ADGRG5, Adhesion G-protein coupled receptor G5 in Homo sapiens

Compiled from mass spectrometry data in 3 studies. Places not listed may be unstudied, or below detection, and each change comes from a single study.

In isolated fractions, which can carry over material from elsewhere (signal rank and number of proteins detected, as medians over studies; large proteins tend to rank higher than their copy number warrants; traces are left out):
• plasma cells, cell surface — #800 of 3500 (1 study)

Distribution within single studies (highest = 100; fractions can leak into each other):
• EBV B lymphoblastoid cells cell surface 100
• CCRF-SB cells 100, COG-LL-332h cells 68, COG-LL-356h cells 65, Kasumi-10 cells 61, down to COG-LL-319h cells 14

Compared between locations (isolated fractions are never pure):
• Homo sapiens cell surface | RS4;11 B-ALL cells vs EBV B lymphoblastoid cells | quantified only in EBV B cells (n=3)